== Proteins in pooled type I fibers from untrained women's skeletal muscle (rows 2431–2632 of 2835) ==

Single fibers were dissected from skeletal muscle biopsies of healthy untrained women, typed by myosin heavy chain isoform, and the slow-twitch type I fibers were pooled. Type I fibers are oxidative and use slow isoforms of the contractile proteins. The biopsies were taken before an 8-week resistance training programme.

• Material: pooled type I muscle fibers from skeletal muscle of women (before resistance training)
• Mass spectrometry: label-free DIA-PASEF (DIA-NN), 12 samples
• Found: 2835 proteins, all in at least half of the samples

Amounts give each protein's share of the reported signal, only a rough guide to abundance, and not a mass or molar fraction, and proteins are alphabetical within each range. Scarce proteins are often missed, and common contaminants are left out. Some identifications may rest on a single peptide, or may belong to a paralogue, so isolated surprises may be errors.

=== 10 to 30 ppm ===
gene_name	protein_name
ABCF2	ATP-binding cassette sub-family F member 2
ACAT2	Acetyl-CoA acetyltransferase, cytosolic
ADD1	Alpha-adducin
AFM	Afamin
AGRN	Agrin
AGT	Angiotensinogen
ALG5	Dolichyl-phosphate beta-glucosyltransferase
ARPC1A	Actin-related protein 2/3 complex subunit 1A
ARPC1B	Actin-related protein 2/3 complex subunit 1B
B3GLCT	Beta-1,3-glucosyltransferase
BMS1	Ribosome biogenesis protein BMS1 homolog
BROX	BRO1 domain-containing protein BROX
CBX3	Chromobox protein homolog 3
CCAR2	Cell cycle and apoptosis regulator protein 2
CCDC25	Coiled-coil domain-containing protein 25
CCDC90B	Coiled-coil domain-containing protein 90B, mitochondrial
CD34	Hematopoietic progenitor cell antigen CD34
CD63	CD63 antigen
CD99L2	CD99 antigen-like protein 2
CDK4	Cyclin-dependent kinase 4
CNIH4	Protein cornichon homolog 4
CNST	Consortin
COPB2	Coatomer subunit beta'
CSK	Tyrosine-protein kinase CSK
CTSZ	Cathepsin Z
CYRIA	CYFIP-related Rac1 interactor A
CYTH1	Cytohesin-1
DDRGK1	DDRGK domain-containing protein 1
DNAJB11	DnaJ homolog subfamily B member 11
DNM1	Dynamin-1
ENPP4	Bis(5'-adenosyl)-triphosphatase ENPP4
EPB42	Protein 4.2
F12	Coagulation factor XII
FAM120A	Constitutive coactivator of PPAR-gamma-like protein 1
FBLN2	Fibulin-2
FNBP1L	Formin-binding protein 1-like
FNTB	Protein farnesyltransferase subunit beta
GABARAPL2	Gamma-aminobutyric acid receptor-associated protein-like 2
GCLC	Glutamate--cysteine ligase catalytic subunit
GUF1	Translation factor GUF1, mitochondrial
HSCB	Iron-sulfur cluster co-chaperone protein HscB
IGFN1	Immunoglobulin-like and fibronectin type III domain-containing protein 1
IPO9	Importin-9
IRGQ	Immunity-related GTPase family Q protein
ITGA6	Integrin alpha-6
KIAA1671	Uncharacterized protein KIAA1671
LSM3	U6 snRNA-associated Sm-like protein LSm3
MAPRE3	Microtubule-associated protein RP/EB family member 3
MICOS13	MICOS complex subunit MIC13
MICU2	Calcium uptake protein 2, mitochondrial
MIF4GD	MIF4G domain-containing protein
MPDU1	Mannose-P-dolichol utilization defect 1 protein
MRPL49	Large ribosomal subunit protein mL49
MRPL53	Large ribosomal subunit protein mL53
MTOR	Serine/threonine-protein kinase mTOR
MTRF1L	Peptide chain release factor 1-like, mitochondrial
MTRR	Methionine synthase reductase
NDRG3	Protein NDRG3
NFIX	Nuclear factor 1 X-type
NHERF2	Na(+)/H(+) exchange regulatory cofactor NHE-RF2
NIBAN2	Protein Niban 2
NT5C2	Cytosolic purine 5'-nucleotidase
NUCB2	Nucleobindin-2
NUDCD3	NudC domain-containing protein 3
PDCL3	Phosducin-like protein 3
PGPEP1	Pyroglutamyl-peptidase 1
PICALM	Phosphatidylinositol-binding clathrin assembly protein
PPP1R12A	Protein phosphatase 1 regulatory subunit 12A
PTER	N-acetyltaurine hydrolase
PTGES3L	Putative protein PTGES3L
PXN	Paxillin
RAB4A	Ras-related protein Rab-4A
RAB9B	Ras-related protein Rab-9B
RABGGTB	Geranylgeranyl transferase type-2 subunit beta
RALY	RNA-binding protein Raly
RASA4	Ras GTPase-activating protein 4
RFTN1	Raftlin
RIGI	Antiviral innate immune response receptor RIG-I
RPA2	Replication protein A 32 kDa subunit
RPL23	Large ribosomal subunit protein uL14
RPS23	Small ribosomal subunit protein uS12
SETD3	Actin-histidine N-methyltransferase
SNX17	Sorting nexin-17
SRPRB	Signal recognition particle receptor subunit beta
SSPN	Sarcospan
TPD52L1	Tumor protein D53
TPRKB	EKC/KEOPS complex subunit TPRKB
TRIM63	E3 ubiquitin-protein ligase TRIM63
TTC1	Tetratricopeptide repeat protein 1
TUBB2A	Tubulin beta-2A chain
WASHC5	WASH complex subunit 5
WBP2	WW domain-binding protein 2

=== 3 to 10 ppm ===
gene	description
ABCC1	Multidrug resistance-associated protein 1
AGFG1	Arf-GAP domain and FG repeat-containing protein 1
AGMAT	Guanidino acid hydrolase, mitochondrial
AGPAT3	1-acyl-sn-glycerol-3-phosphate acyltransferase gamma
AKT2	RAC-beta serine/threonine-protein kinase
ALDH16A1	Aldehyde dehydrogenase family 16 member A1
AMPD3	AMP deaminase 3
ANP32A	Acidic leucine-rich nuclear phosphoprotein 32 family member A
AP1M1	AP-1 complex subunit mu-1
ARL8A	ADP-ribosylation factor-like protein 8A
ATG7	Ubiquitin-like modifier-activating enzyme ATG7
ATP6V1F	V-type proton ATPase subunit F
CCDC28B	Coiled-coil domain-containing protein 28B
CMAS	N-acylneuraminate cytidylyltransferase
COPG2	Coatomer subunit gamma-2
CORO1C	Coronin-1C
COX11	Cytochrome c oxidase assembly protein COX11, mitochondrial
CPOX	Oxygen-dependent coproporphyrinogen-III oxidase, mitochondrial
CTF1	Cardiotrophin-1
CTSC	Dipeptidyl peptidase 1
DDAH2	Putative hydrolase DDAH2
DHRS4	Dehydrogenase/reductase SDR family member 4
DHX15	ATP-dependent RNA helicase DHX15
DRG1	Developmentally-regulated GTP-binding protein 1
EIF2A	Eukaryotic translation initiation factor 2A
EIPR1	EARP and GARP complex-interacting protein 1
ERGIC1	Endoplasmic reticulum-Golgi intermediate compartment protein 1
ETF1	Eukaryotic peptide chain release factor subunit 1
FCGRT	IgG receptor FcRn large subunit p51
FKBP9	Peptidyl-prolyl cis-trans isomerase FKBP9
FLAD1	FAD synthase
GATC	Glutamyl-tRNA(Gln) amidotransferase subunit C, mitochondrial
GHITM	Growth hormone-inducible transmembrane protein
GMPS	GMP synthase [glutamine-hydrolyzing]
GPX7	Glutathione peroxidase 7
GUK1	Guanylate kinase
HNRNPR	Heterogeneous nuclear ribonucleoprotein R
HOMER3	Homer protein homolog 3
HOOK2	Protein Hook homolog 2
IKBKB	Inhibitor of nuclear factor kappa-B kinase subunit beta
ILKAP	Integrin-linked kinase-associated serine/threonine phosphatase 2C
LARP4	La-related protein 4
LGALS3BP	Galectin-3-binding protein
LMNB1	Lamin-B1
LNPEP	Leucyl-cystinyl aminopeptidase
LRRC14B	Leucine-rich repeat-containing protein 14B
LSM14A	Protein LSM14 homolog A
LTBP4	Latent-transforming growth factor beta-binding protein 4
MANF	Mesencephalic astrocyte-derived neurotrophic factor
MFN1	Mitofusin-1
MT-ND4	NADH-ubiquinone oxidoreductase chain 4
MYO18B	Unconventional myosin-XVIIIb
NUBPL	Iron-sulfur cluster transfer protein NUBPL
NUP133	Nuclear pore complex protein Nup133
NUP155	Nuclear pore complex protein Nup155
NUP54	Nucleoporin p54
ORAI1	Calcium release-activated calcium channel protein 1
OTUD4	OTU domain-containing protein 4
PCMTD1	Protein-L-isoaspartate O-methyltransferase domain-containing protein 1
PM20D2	Xaa-Arg dipeptidase
PML	Protein PML
POLR2B	DNA-directed RNA polymerase II subunit RPB2
POTEKP	Putative beta-actin-like protein 3
PPM1F	Protein phosphatase 1F
PPTC7	Protein phosphatase PTC7 homolog
PRPF19	Pre-mRNA-processing factor 19
PSMB8	Proteasome subunit beta type-8
PSPC1	Paraspeckle component 1
PSPH	Phosphoserine phosphatase
PTMS	Parathymosin
RAP1B	Ras-related protein Rap-1b
RBFOX1	RNA binding protein fox-1 homolog 1
RCC1L	RCC1-like G exchanging factor-like protein
REXO2	Oligoribonuclease, mitochondrial
RHOT1	Mitochondrial Rho GTPase 1
RILP	Rab-interacting lysosomal protein
RNF7	RING-box protein 2
RPL35	Large ribosomal subunit protein uL29
RPS24	Small ribosomal subunit protein eS24
RPS29	Small ribosomal subunit protein uS14
RPS5	Small ribosomal subunit protein uS7
SDCBP	Syntenin-1
SEPTIN9	Septin-9
SHOC2	Leucine-rich repeat protein SHOC-2
SLC25A24	Mitochondrial adenyl nucleotide antiporter SLC25A24
SMAD2	Mothers against decapentaplegic homolog 2
SMU1	WD40 repeat-containing protein SMU1
SNCA	Alpha-synuclein
SNRPC	U1 small nuclear ribonucleoprotein C
SNX21	Sorting nexin-21
SNX6	Sorting nexin-6
SPECC1	Cytospin-B
SQOR	Sulfide:quinone oxidoreductase, mitochondrial
SRP14	Signal recognition particle 14 kDa protein
SRPRA	Signal recognition particle receptor subunit alpha
SRSF10	Serine/arginine-rich splicing factor 10
STX5	Syntaxin-5
SYNGR1	Synaptogyrin-1
SZRD1	SUZ RNA-binding domain-containing
TIGAR	Fructose-2,6-bisphosphatase TIGAR
TIMMDC1	Complex I assembly factor TIMMDC1, mitochondrial
TMEM186	Transmembrane protein 186
TSTD1	Thiosulfate:glutathione sulfurtransferase
U2AF2	Splicing factor U2AF 65 kDa subunit
USP13	Ubiquitin carboxyl-terminal hydrolase 13
VPS37A	Vacuolar protein sorting-associated protein 37A
VTA1	Vacuolar protein sorting-associated protein VTA1 homolog
VWA1	von Willebrand factor A domain-containing protein 1
YAP1	Transcriptional coactivator YAP1
YME1L1	ATP-dependent zinc metalloprotease YME1L1